COL10A1 – C1q domain-containing protein, Gallus gallus

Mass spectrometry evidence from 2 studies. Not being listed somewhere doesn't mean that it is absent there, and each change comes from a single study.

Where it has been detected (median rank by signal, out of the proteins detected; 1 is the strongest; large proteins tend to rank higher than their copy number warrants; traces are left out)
blood plasma — no. 90 of 660 (1 study)

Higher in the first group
day 15 vs day 1 of chondrogenic culture, in chondrogenic micromass cultures from chicken embryonic limb bud chondroprogenitor cells: 24x (n=3)
day 6 vs day 1 of chondrogenic culture, in chondrogenic micromass cultures from chicken embryonic limb bud chondroprogenitor cells: 17x (n=3)